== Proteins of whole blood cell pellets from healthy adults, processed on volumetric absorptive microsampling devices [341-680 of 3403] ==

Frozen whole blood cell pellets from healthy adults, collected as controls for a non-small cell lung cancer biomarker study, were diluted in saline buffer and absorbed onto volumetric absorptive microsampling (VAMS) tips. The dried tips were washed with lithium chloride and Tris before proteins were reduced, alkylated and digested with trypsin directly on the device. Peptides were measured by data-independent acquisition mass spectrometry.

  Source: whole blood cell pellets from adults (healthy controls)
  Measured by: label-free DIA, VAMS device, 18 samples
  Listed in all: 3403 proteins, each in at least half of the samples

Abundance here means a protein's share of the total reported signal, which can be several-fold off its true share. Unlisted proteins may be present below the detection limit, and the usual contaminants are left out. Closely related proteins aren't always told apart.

NUTF2 (Nuclear transport factor 2) [P61970]: 270 ppm; RHOA (Transforming protein RhoA) [P61586]: 270 ppm; RAB8A (Ras-related protein Rab-8A) [P61006]: 270 ppm; RAC2 (Ras-related C3 botulinum toxin substrate 2) [P15153]: 270 ppm; SVIP (Small VCP/p97-interacting protein) [Q8NHG7]: 270 ppm; DNM3 (Dynamin-3) [Q9UQ16]: 270 ppm, seen in 15 of 18; PSMD3 (26S proteasome non-ATPase regulatory subunit 3) [O43242]: 270 ppm; PPP2R5D (Serine/threonine-protein phosphatase 2A 56 kDa regulatory subunit delta isoform) [Q14738]: 270 ppm; CUL2 (Cullin-2) [Q13617]: 270 ppm; PSMD7 (26S proteasome non-ATPase regulatory subunit 7) [P51665]: 270 ppm; PRPSAP1 (Phosphoribosyl pyrophosphate synthase-associated protein 1) [Q14558]: 270 ppm; PSMD8 (26S proteasome non-ATPase regulatory subunit 8) [P48556]: 260 ppm; CDK2 (Cyclin-dependent kinase 2) [P24941]: 260 ppm.
TNPO1 (Transportin-1) [Q92973]: 260 ppm; CAVIN2 (Caveolae-associated protein 2) [O95810]: 260 ppm; OLA1 (Obg-like ATPase 1) [Q9NTK5]: 260 ppm; PSMA6 (Proteasome subunit alpha type-6) [P60900]: 260 ppm; EIF2S3 (Eukaryotic translation initiation factor 2 subunit 3) [P41091]: 260 ppm; SLC25A3 (Solute carrier family 25 member 3) [Q00325]: 260 ppm; MSN (Moesin) [P26038]: 260 ppm; GMPR (GMP reductase 1) [P36959]: 260 ppm; RAB5C (Ras-related protein Rab-5C) [P51148]: 250 ppm; TALDO1 (Transaldolase) [P37837]: 250 ppm; ADK (Adenosine kinase) [P55263]: 250 ppm; GYPC (Glycophorin-C) [P04921]: 250 ppm; MRI1 (Methylthioribose-1-phosphate isomerase) [Q9BV20]: 250 ppm.
PFAS (Phosphoribosylformylglycinamidine synthase) [O15067]: 250 ppm; EIF2S1 (Eukaryotic translation initiation factor 2 subunit 1) [P05198]: 250 ppm; UBE2D3/UBE2D2 (Ubiquitin-conjugating enzyme E2 D3) [P61077]: 250 ppm; EZR (Ezrin) [P15311]: 250 ppm; SERPINA1 (Alpha-1-antitrypsin) [P01009]: 250 ppm; MMRN1 (Multimerin-1) [Q13201]: 250 ppm; ALOX5AP (Arachidonate 5-lipoxygenase-activating protein) [P20292]: 250 ppm; TMX1 (Thioredoxin-related transmembrane protein 1) [Q9H3N1]: 250 ppm; SLC30A7 (Zinc transporter 7) [Q8NEW0]: 250 ppm; RABGGTA (Geranylgeranyl transferase type-2 subunit alpha) [Q92696]: 240 ppm; LYPLA2 (Acyl-protein thioesterase 2) [O95372]: 240 ppm; GRHPR (Glyoxylate reductase/hydroxypyruvate reductase) [Q9UBQ7]: 240 ppm; UBE2M (NEDD8-conjugating enzyme Ubc12) [P61081]: 240 ppm.
ST13 (Hsc70-interacting protein) [P50502]: 240 ppm; PLP2 (Proteolipid protein 2) [Q04941]: 240 ppm; SLC43A3 (Equilibrative nucleobase transporter 1) [Q8NBI5]: 240 ppm; ATP5F1A (ATP synthase F(1) complex subunit alpha, mitochondrial) [P25705]: 240 ppm; MYL9 (Myosin regulatory light polypeptide 9) [P24844]: 240 ppm; CUL3 (Cullin-3) [Q13618]: 240 ppm; HSPA8 (Heat shock cognate 71 kDa protein) [P11142]: 240 ppm; CUL1 (Cullin-1) [Q13616]: 230 ppm; CTPS1 (CTP synthase 1) [P17812]: 230 ppm; IDH2 (Isocitrate dehydrogenase [NADP], mitochondrial) [P48735]: 230 ppm; CD58 (Lymphocyte function-associated antigen 3) [P19256]: 230 ppm; PSMB1 (Proteasome subunit beta type-1) [P20618]: 230 ppm; PA2G4 (Proliferation-associated protein 2G4) [Q9UQ80]: 230 ppm.
ARL6IP5 (PRA1 family protein 3) [O75915]: 230 ppm; ENO3 (Beta-enolase) [P13929]: 230 ppm; CNP (2',3'-cyclic-nucleotide 3'-phosphodiesterase) [P09543]: 230 ppm; ATP6V1A (V-type proton ATPase catalytic subunit A) [P38606]: 230 ppm; RHCE (Blood group Rh(CE) polypeptide) [P18577]: 220 ppm; DARS1 (Aspartate--tRNA ligase, cytoplasmic) [P14868]: 220 ppm; SEMA7A (Semaphorin-7A) [O75326]: 220 ppm; NT5C (5'(3')-deoxyribonucleotidase, cytosolic type) [Q8TCD5]: 220 ppm; PSMD10 (26S proteasome non-ATPase regulatory subunit 10) [O75832]: 220 ppm; RAB10 (Ras-related protein Rab-10) [P61026]: 220 ppm; APOD (Apolipoprotein D) [P05090]: 220 ppm; AP2S1 (AP-2 complex subunit sigma) [P53680]: 220 ppm; TMED10 (Transmembrane emp24 domain-containing protein 10) [P49755]: 210 ppm.
SACM1L (Phosphatidylinositol-3-phosphatase SAC1) [Q9NTJ5]: 210 ppm; ERP44 (Endoplasmic reticulum resident protein 44) [Q9BS26]: 210 ppm; CHMP2A (Charged multivesicular body protein 2a) [O43633]: 210 ppm; H2BC12L/H2BC5/H2BC4/… (Histone H2B type F-S) [P57053]: 210 ppm; HSPA5 (Endoplasmic reticulum chaperone BiP) [P11021]: 210 ppm; POTEJ/ACTB/ACTG1/… (POTE ankyrin domain family member J) [P0CG39]: 210 ppm; GET3 (ATPase GET3) [O43681]: 210 ppm; RTCA (RNA 3'-terminal phosphate cyclase) [O00442]: 200 ppm; ATG4A (Cysteine protease ATG4A) [Q8WYN0]: 200 ppm; GMPPB (Mannose-1-phosphate guanylyltransferase catalytic subunit beta) [Q9Y5P6]: 200 ppm; VTA1 (Vacuolar protein sorting-associated protein VTA1 homolog) [Q9NP79]: 200 ppm; ACHE (Acetylcholinesterase) [P22303]: 200 ppm; PSMD1 (26S proteasome non-ATPase regulatory subunit 1) [Q99460]: 200 ppm.
SCFD1 (Sec1 family domain-containing protein 1) [Q8WVM8]: 200 ppm; NCEH1 (Neutral cholesterol ester hydrolase 1) [Q6PIU2]: 200 ppm; ATP6V1H (V-type proton ATPase subunit H) [Q9UI12]: 200 ppm; HSD17B12 (Very-long-chain 3-oxoacyl-CoA reductase) [Q53GQ0]: 200 ppm; CTPS2 (CTP synthase 2) [Q9NRF8]: 200 ppm; TXNDC17 (Thioredoxin domain-containing protein 17) [Q9BRA2]: 200 ppm; GNAI2 (Guanine nucleotide-binding protein G(i) subunit alpha-2) [P04899]: 190 ppm; EHD1 (EH domain-containing protein 1) [Q9H4M9]: 190 ppm; SYPL1 (Synaptophysin-like protein 1) [Q16563]: 190 ppm; GMPPA (Mannose-1-phosphate guanylyltransferase regulatory subunit alpha) [Q96IJ6]: 190 ppm; PSMD9 (26S proteasome non-ATPase regulatory subunit 9) [O00233]: 190 ppm; ACTR3 (Actin-related protein 3) [P61158]: 190 ppm; HSPA4L/HSPA4/HSPH1 (Heat shock 70 kDa protein 4L) [O95757]: 190 ppm.
EIF1AY/EIF1AX (Eukaryotic translation initiation factor 1A, Y-chromosomal) [O14602]: 190 ppm; RILP (Rab-interacting lysosomal protein) [Q96NA2]: 190 ppm; APMAP (Adipocyte plasma membrane-associated protein) [Q9HDC9]: 190 ppm; UBAC1 (Ubiquitin-associated domain-containing protein 1) [Q9BSL1]: 180 ppm; BOLA2 (BolA-like protein 2) [Q9H3K6]: 180 ppm; SLC30A1 (Proton-coupled zinc antiporter SLC30A1) [Q9Y6M5]: 180 ppm; NACA (Nascent polypeptide-associated complex subunit alpha, muscle-specific form) [E9PAV3]: 180 ppm; XPO4 (Exportin-4) [Q9C0E2]: 180 ppm; RTN4 (Reticulon-4) [Q9NQC3]: 180 ppm; QNG1 (Queuosine 5'-phosphate N-glycosylase/hydrolase) [Q5T6V5]: 180 ppm; EHD3 (EH domain-containing protein 3) [Q9NZN3]: 180 ppm; VAC14 (Protein VAC14 homolog) [Q08AM6]: 180 ppm; CCS (Copper chaperone for superoxide dismutase) [O14618]: 180 ppm.
ACTN1 (Alpha-actinin-1) [P12814]: 180 ppm; VAMP2/VAMP3 (Vesicle-associated membrane protein 2) [P63027]: 180 ppm; GLO1 (Lactoylglutathione lyase) [Q04760]: 180 ppm; Mgu (Uroporphyrinogen-III synthase) [P10746]: 180 ppm; APOC3 (Apolipoprotein C-III) [P02656]: 180 ppm; ITGB1 (Integrin beta-1) [P05556]: 180 ppm; LPIN2 (Phosphatidate phosphatase LPIN2) [Q92539]: 180 ppm; RAB35 (Ras-related protein Rab-35) [Q15286]: 180 ppm; TMED2 (Transmembrane emp24 domain-containing protein 2) [Q15363]: 180 ppm; COPS7B (COP9 signalosome complex subunit 7b) [Q9H9Q2]: 180 ppm; ACTR2 (Actin-related protein 2) [P61160]: 180 ppm; COPS6 (COP9 signalosome complex subunit 6) [Q7L5N1]: 180 ppm; PPBP (Platelet basic protein) [P02775]: 170 ppm.
USP5 (Ubiquitin carboxyl-terminal hydrolase 5) [P45974]: 170 ppm; PSMB7 (Proteasome subunit beta type-7) [Q99436]: 170 ppm; TMED9 (Transmembrane emp24 domain-containing protein 9) [Q9BVK6]: 170 ppm; PRKAR1A (cAMP-dependent protein kinase type I-alpha regulatory subunit) [P10644]: 170 ppm; PPP6R1 (Serine/threonine-protein phosphatase 6 regulatory subunit 1) [Q9UPN7]: 170 ppm; RAB27B (Ras-related protein Rab-27B) [O00194]: 170 ppm; RAB7A (Ras-related protein Rab-7a) [P51149]: 170 ppm; KPNA6 (Importin subunit alpha-7) [O60684]: 170 ppm; YWHAZ (14-3-3 protein zeta/delta) [P63104]: 170 ppm; PLSCR4 (Phospholipid scramblase 4) [Q9NRQ2]: 170 ppm; PDIA3 (Protein disulfide-isomerase A3) [P30101]: 170 ppm; IQGAP2 (Ras GTPase-activating-like protein IQGAP2) [Q13576]: 170 ppm; TREML1 (Trem-like transcript 1 protein) [Q86YW5]: 170 ppm.
SLC16A1 (Monocarboxylate transporter 1) [P53985]: 160 ppm; SKP1 (S-phase kinase-associated protein 1) [P63208]: 160 ppm; TRIM58 (E3 ubiquitin-protein ligase TRIM58) [Q8NG06]: 160 ppm; GNAI3 (Guanine nucleotide-binding protein G(i) subunit alpha-3) [P08754]: 160 ppm; RUVBL2 (RuvB-like 2) [Q9Y230]: 160 ppm; AMPD3 (AMP deaminase 3) [Q01432]: 160 ppm; HLA-A (HLA class I histocompatibility antigen, A alpha chain) [P04439]: 160 ppm; WDR91 (WD repeat-containing protein 91) [A4D1P6]: 160 ppm; CAPZB (F-actin-capping protein subunit beta) [P47756]: 160 ppm; STIP1 (Stress-induced-phosphoprotein 1) [P31948]: 160 ppm; CHMP4B (Charged multivesicular body protein 4b) [Q9H444]: 160 ppm; CBR3/CBR1 (Carbonyl reductase [NADPH] 3) [O75828]: 160 ppm; CPT1A (Carnitine O-palmitoyltransferase 1, liver isoform) [P50416]: 160 ppm.
KPNA1 (Importin subunit alpha-5) [P52294]: 160 ppm; ECPAS (Proteasome adapter and scaffold protein ECM29) [Q5VYK3]: 160 ppm; PCBP1 (Poly(rC)-binding protein 1) [Q15365]: 160 ppm; DHX9 (ATP-dependent RNA helicase A) [Q08211]: 160 ppm; CAPN5 (Calpain-5) [O15484]: 160 ppm; NPEPPS (Puromycin-sensitive aminopeptidase) [P55786]: 160 ppm; MCTS1 (Malignant T-cell-amplified sequence 1) [Q9ULC4]: 160 ppm; LGALS9 (Galectin-9) [O00182]: 160 ppm; PTGS1 (Prostaglandin G/H synthase 1) [P23219]: 160 ppm; GANAB (Neutral alpha-glucosidase AB) [Q14697]: 160 ppm; GNL1 (Guanine nucleotide-binding protein-like 1) [P36915]: 150 ppm; RAB6A/RAB6B (Ras-related protein Rab-6A) [P20340]: 150 ppm; TXNRD1 (Thioredoxin reductase 1, cytoplasmic) [Q16881]: 150 ppm.
CPNE1 (Copine-1) [Q99829]: 150 ppm; PGRMC2 (Membrane-associated progesterone receptor component 2) [O15173]: 150 ppm; ITIH4 (Inter-alpha-trypsin inhibitor heavy chain H4) [Q14624]: 150 ppm; ATP1A1 (Sodium/potassium-transporting ATPase subunit alpha-1) [P05023]: 150 ppm; TBXAS1 (Thromboxane-A synthase) [P24557]: 150 ppm; LYPLAL1 (Lysophospholipase-like protein 1) [Q5VWZ2]: 150 ppm; RPS9 (Small ribosomal subunit protein uS4) [P46781]: 150 ppm; TXNL1 (Thioredoxin-like protein 1) [O43396]: 150 ppm; RAB1A (Ras-related protein Rab-1A) [P62820]: 150 ppm; ANK2 (Ankyrin-2) [Q01484]: 150 ppm; TNS1 (Tensin-1) [Q9HBL0]: 150 ppm; MPO (Myeloperoxidase) [P05164]: 150 ppm; PPME1 (Protein phosphatase methylesterase 1) [Q9Y570]: 150 ppm.
ITGB2 (Integrin beta-2) [P05107]: 150 ppm; STAT5B (Signal transducer and activator of transcription 5B) [P51692]: 150 ppm; VDAC3 (Non-selective voltage-gated ion channel VDAC3) [Q9Y277]: 150 ppm; RELL1 (RELT-like protein 1) [Q8IUW5]: 150 ppm; PLG (Plasminogen) [P00747]: 140 ppm; DNPH1 (5-hydroxymethyl-dUMP N-hydrolase) [O43598]: 140 ppm; GNAS (Guanine nucleotide-binding protein G(s) subunit alpha isoforms short) [P63092]: 140 ppm; MT-CO2 (Cytochrome c oxidase subunit 2) [P00403]: 140 ppm; ANXA7 (Annexin A7) [P20073]: 140 ppm; COG6 (Conserved oligomeric Golgi complex subunit 6) [Q9Y2V7]: 140 ppm, seen in 11 of 18; TMEM30A (Cell cycle control protein 50A) [Q9NV96]: 140 ppm; UBE2N (Ubiquitin-conjugating enzyme E2 N) [P61088]: 140 ppm; KCMF1 (E3 ubiquitin-protein ligase KCMF1) [Q9P0J7]: 140 ppm.
IGHG3 (Immunoglobulin heavy constant gamma 3) [P01860]: 140 ppm; VWF (von Willebrand factor) [P04275]: 140 ppm; SNCA (Alpha-synuclein) [P37840]: 140 ppm; TMEM109 (Voltage-gated monoatomic cation channel TMEM109) [Q9BVC6]: 140 ppm; CPNE3 (Copine-3) [O75131]: 140 ppm; APOC2 (Apolipoprotein C-II) [P02655]: 140 ppm; SCCPDH (Saccharopine dehydrogenase-like oxidoreductase) [Q8NBX0]: 140 ppm; UBE2L3 (Ubiquitin-conjugating enzyme E2 L3) [P68036]: 140 ppm; HUWE1 (E3 ubiquitin-protein ligase HUWE1) [Q7Z6Z7]: 140 ppm; GC (Vitamin D-binding protein) [P02774]: 140 ppm; GLRX (Glutaredoxin-1) [P35754]: 140 ppm; USP24 (Ubiquitin carboxyl-terminal hydrolase 24) [Q9UPU5]: 140 ppm; PAFAH1B2 (Platelet-activating factor acetylhydrolase IB subunit alpha2) [P68402]: 140 ppm.
ALDH1A1 (Aldehyde dehydrogenase 1A1) [P00352]: 140 ppm; CP (Ceruloplasmin) [P00450]: 140 ppm; TUBA8 (Tubulin alpha-8 chain) [Q9NY65]: 140 ppm; AP1B1 (AP-1 complex subunit beta-1) [Q10567]: 130 ppm; TKFC (Triokinase/FMN cyclase) [Q3LXA3]: 130 ppm; CYRIB (CYFIP-related Rac1 interactor B) [Q9NUQ9]: 130 ppm; OTULIN (Ubiquitin thioesterase otulin) [Q96BN8]: 130 ppm; RAB8B (Ras-related protein Rab-8B) [Q92930]: 130 ppm; PDE12 (2',5'-phosphodiesterase 12) [Q6L8Q7]: 130 ppm; CFH (Complement factor H) [P08603]: 130 ppm; RAB11B (Ras-related protein Rab-11B) [Q15907]: 130 ppm; ACSL6 (Long-chain-fatty-acid--CoA ligase 6) [Q9UKU0]: 130 ppm; P4HB (Protein disulfide-isomerase) [P07237]: 130 ppm.
PPP6R3 (Serine/threonine-protein phosphatase 6 regulatory subunit 3) [Q5H9R7]: 130 ppm; WARS1 (Tryptophan--tRNA ligase, cytoplasmic) [P23381]: 130 ppm; ACAT2 (Acetyl-CoA acetyltransferase, cytosolic) [Q9BWD1]: 130 ppm; DIAPH1 (Protein diaphanous homolog 1) [O60610]: 130 ppm; RPS4X (Small ribosomal subunit protein eS4, X isoform) [P62701]: 130 ppm; ARF5 (ADP-ribosylation factor 5) [P84085]: 130 ppm; EEF2 (Elongation factor 2) [P13639]: 130 ppm; AARS1 (Alanine--tRNA ligase, cytoplasmic) [P49588]: 130 ppm; RALA (Ras-related protein Ral-A) [P11233]: 130 ppm; UBE2I (SUMO-conjugating enzyme UBC9) [P63279]: 130 ppm; WDR81 (WD repeat-containing protein 81) [Q562E7]: 130 ppm; CHMP6 (Charged multivesicular body protein 6) [Q96FZ7]: 130 ppm; COX4I1 (Cytochrome c oxidase subunit 4 isoform 1, mitochondrial) [P13073]: 130 ppm.
RANGAP1 (Ran GTPase-activating protein 1) [P46060]: 130 ppm; CMPK1 (UMP-CMP kinase) [P30085]: 130 ppm; EIF4E (Eukaryotic translation initiation factor 4E) [P06730]: 130 ppm; SURF4 (Surfeit locus protein 4) [O15260]: 130 ppm; THOP1 (Thimet oligopeptidase) [P52888]: 130 ppm; ALAD (Delta-aminolevulinic acid dehydratase) [P13716]: 130 ppm; SNAP23 (Synaptosomal-associated protein 23) [O00161]: 130 ppm; RAB14 (Ras-related protein Rab-14) [P61106]: 120 ppm; NCSTN (Nicastrin) [Q92542]: 120 ppm; AKR7A2 (Aflatoxin B1 aldehyde reductase member 2) [O43488]: 120 ppm; RAB3GAP2 (Rab3 GTPase-activating protein non-catalytic subunit) [Q9H2M9]: 120 ppm; RNPEP (Aminopeptidase B) [Q9H4A4]: 120 ppm; CAD (Multifunctional protein CAD) [P27708]: 120 ppm.
GSN (Gelsolin) [P06396]: 120 ppm; HSPD1 (60 kDa heat shock protein, mitochondrial) [P10809]: 120 ppm; GMPS (GMP synthase [glutamine-hydrolyzing]) [P49915]: 120 ppm; CAPZA2 (F-actin-capping protein subunit alpha-2) [P47755]: 120 ppm; HSPBP1 (Hsp70-binding protein 1) [Q9NZL4]: 120 ppm; GLRX3 (Glutaredoxin-3) [O76003]: 120 ppm; TNPO3 (Transportin-3) [Q9Y5L0]: 120 ppm; GALK1 (Galactokinase) [P51570]: 120 ppm; TPI1 (Triosephosphate isomerase) [P60174]: 120 ppm; ABCC4 (ATP-binding cassette sub-family C member 4) [O15439]: 120 ppm; RPS2 (Small ribosomal subunit protein uS5) [P15880]: 120 ppm; MYL12B/MYL12A (Myosin regulatory light chain 12B) [O14950]: 120 ppm; ATG7 (Ubiquitin-like modifier-activating enzyme ATG7) [O95352]: 120 ppm.
ATP2A1/ATP2A2/ATP2A3 (Sarcoplasmic/endoplasmic reticulum calcium ATPase 1) [O14983]: 120 ppm; VASP (Vasodilator-stimulated phosphoprotein) [P50552]: 120 ppm; COMT (Catechol O-methyltransferase) [P21964]: 120 ppm; DCTN1 (Dynactin subunit 1) [Q14203]: 120 ppm; SCYL1 (N-terminal kinase-like protein) [Q96KG9]: 120 ppm; PNP (Purine nucleoside phosphorylase) [P00491]: 120 ppm; TXN (Thioredoxin) [P10599]: 120 ppm; ATP2A2 (Sarcoplasmic/endoplasmic reticulum calcium ATPase 2) [P16615]: 120 ppm; PRKCSH (Glucosidase 2 subunit beta) [P14314]: 120 ppm; HSP90B1 (Endoplasmin) [P14625]: 120 ppm; COPS8 (COP9 signalosome complex subunit 8) [Q99627]: 120 ppm; NAMPT (Nicotinamide phosphoribosyltransferase) [P43490]: 120 ppm; RPIA (Ribose-5-phosphate isomerase) [P49247]: 120 ppm.
USP7 (Ubiquitin carboxyl-terminal hydrolase 7) [Q93009]: 120 ppm; CHMP4A (Charged multivesicular body protein 4a) [Q9BY43]: 120 ppm; CAPZA1 (F-actin-capping protein subunit alpha-1) [P52907]: 120 ppm; COASY (Bifunctional coenzyme A synthase) [Q13057]: 120 ppm; ARPC3 (Actin-related protein 2/3 complex subunit 3) [O15145]: 120 ppm; BARGIN/PDXP (Bargin) [Q6ZT62]: 110 ppm; ARL8A/ARL8B (ADP-ribosylation factor-like protein 8A) [Q96BM9]: 110 ppm; SEC14L2 (SEC14-like protein 2) [O76054]: 110 ppm; DTYMK (Thymidylate kinase) [P23919]: 110 ppm; EIF2S2 (Eukaryotic translation initiation factor 2 subunit 2) [P20042]: 110 ppm; PITHD1 (PITH domain-containing protein 1) [Q9GZP4]: 110 ppm; ACO1 (Cytoplasmic aconitate hydratase) [P21399]: 110 ppm; VPS4A (Vacuolar protein sorting-associated protein 4A) [Q9UN37]: 110 ppm.
VPS4B/VPS4A (Vacuolar protein sorting-associated protein 4B) [O75351]: 110 ppm; STXBP2 (Syntaxin-binding protein 2) [Q15833]: 110 ppm; CMPK2 (UMP-CMP kinase 2, mitochondrial) [Q5EBM0]: 110 ppm; MOB1B/MOB1A (MOB kinase activator 1B) [Q7L9L4]: 110 ppm; FCSK (L-fucose kinase) [Q8N0W3]: 110 ppm; GMFG (Glia maturation factor gamma) [O60234]: 110 ppm; DHRS7 (Dehydrogenase/reductase SDR family member 7) [Q9Y394]: 110 ppm; PPP4C/PPP2CB/PPP2CA (Serine/threonine-protein phosphatase 4 catalytic subunit) [P60510]: 110 ppm; NANS (N-acetylneuraminate-9-phosphate synthase) [Q9NR45]: 110 ppm; GNA14/GNA11/GNAQ (Guanine nucleotide-binding protein subunit alpha-14) [O95837]: 110 ppm; QARS1 (Glutamine--tRNA ligase) [P47897]: 110 ppm; GDI1 (Rab GDP dissociation inhibitor alpha) [P31150]: 110 ppm; HSPA1L (Heat shock 70 kDa protein 1-like) [P34931]: 110 ppm.
STX4 (Syntaxin-4) [Q12846]: 110 ppm; ACSL4 (Long-chain-fatty-acid--CoA ligase 4) [O60488]: 110 ppm; MVD (Diphosphomevalonate decarboxylase) [P53602]: 110 ppm; DPP3 (Dipeptidyl peptidase 3) [Q9NY33]: 110 ppm; KCNN4 (Intermediate conductance calcium-activated potassium channel protein 4) [O15554]: 110 ppm; A1BG (Alpha-1B-glycoprotein) [P04217]: 110 ppm; SLC43A1 (Large neutral amino acids transporter small subunit 3) [O75387]: 110 ppm; MAP2K1 (Dual specificity mitogen-activated protein kinase kinase 1) [Q02750]: 110 ppm; PRPSAP2 (Phosphoribosyl pyrophosphate synthase-associated protein 2) [O60256]: 110 ppm; COX5B (Cytochrome c oxidase subunit 5B, mitochondrial) [P10606]: 110 ppm; GNB2 (Guanine nucleotide-binding protein G(I)/G(S)/G(T) subunit beta-2) [P62879]: 110 ppm; PPP2CA (Serine/threonine-protein phosphatase 2A catalytic subunit alpha isoform) [P67775]: 110 ppm; FHOD1 (FH1/FH2 domain-containing protein 1) [Q9Y613]: 110 ppm.
PAICS (Bifunctional phosphoribosylaminoimidazole carboxylase/phosphoribosylaminoimidazole succinocarboxamide synthetase) [P22234]: 110 ppm; IER3IP1 (Immediate early response 3-interacting protein 1) [Q9Y5U9]: 110 ppm; CUL4A (Cullin-4A) [Q13619]: 110 ppm; ATL3 (Atlastin-3) [Q6DD88]: 110 ppm; LMAN1 (Protein ERGIC-53) [P49257]: 110 ppm; CUL5 (Cullin-5) [Q93034]: 110 ppm; VIM (Vimentin) [P08670]: 110 ppm; CDC37 (Hsp90 co-chaperone Cdc37) [Q16543]: 100 ppm; NAE1 (NEDD8-activating enzyme E1 regulatory subunit) [Q13564]: 100 ppm; ATP2B1 (Plasma membrane calcium-transporting ATPase 1) [P20020]: 100 ppm; YWHAE (14-3-3 protein epsilon) [P62258]: 100 ppm; VDAC2 (Non-selective voltage-gated ion channel VDAC2) [P45880]: 100 ppm; REEP5 (Receptor expression-enhancing protein 5) [Q00765]: 100 ppm.
PLEKHF2 (Pleckstrin homology domain-containing family F member 2) [Q9H8W4]: 100 ppm; RUVBL1 (RuvB-like 1) [Q9Y265]: 100 ppm; MAPK1 (Mitogen-activated protein kinase 1) [P28482]: 100 ppm; RAB18 (Ras-related protein Rab-18) [Q9NP72]: 100 ppm; PSMA3 (Proteasome subunit alpha type-3) [P25788]: 100 ppm; ACTC1/ACTA1 (Actin, alpha cardiac muscle 1) [P68032]: 100 ppm; WBP2 (WW domain-binding protein 2) [Q969T9]: 100 ppm; CORO7 (Coronin-7) [P57737]: 100 ppm; HSPA1A/HSPA1B (Heat shock 70 kDa protein 1A) [P0DMV8]: 100 ppm; TKT (Transketolase) [P29401]: 100 ppm; PSMB4 (Proteasome subunit beta type-4) [P28070]: 100 ppm; ASL (Argininosuccinate lyase) [P04424]: 100 ppm; SYNGR2 (Synaptogyrin-2) [O43760]: 100 ppm.
LRRC57 (Leucine-rich repeat-containing protein 57) [Q8N9N7]: 100 ppm; C2CD2L (Phospholipid transfer protein C2CD2L) [O14523]: 100 ppm; TTC38 (Tetratricopeptide repeat protein 38) [Q5R3I4]: 100 ppm; LCMT1 (Leucine carboxyl methyltransferase 1) [Q9UIC8]: 100 ppm; PNPLA6 (Patatin-like phospholipase domain-containing protein 6) [Q8IY17]: 100 ppm; SELENOO (Protein adenylyltransferase SelO, mitochondrial) [Q9BVL4]: 100 ppm; PTGES3 (Prostaglandin E synthase 3) [Q15185]: 100 ppm; BCAP31 (B-cell receptor-associated protein 31) [P51572]: 100 ppm; SSR1 (Translocon-associated protein subunit alpha) [P43307]: 100 ppm; RSU1 (Ras suppressor protein 1) [Q15404]: 100 ppm; PON3 (Serum paraoxonase/lactonase 3) [Q15166]: 99 ppm; ASAP1 (Arf-GAP with SH3 domain, ANK repeat and PH domain-containing protein 1) [Q9ULH1]: 99 ppm; SNX22 (Sorting nexin-22) [Q96L94]: 99 ppm.
CYBA (Cytochrome b-245 light chain) [P13498]: 99 ppm; RARS1 (Arginine--tRNA ligase, cytoplasmic) [P54136]: 99 ppm.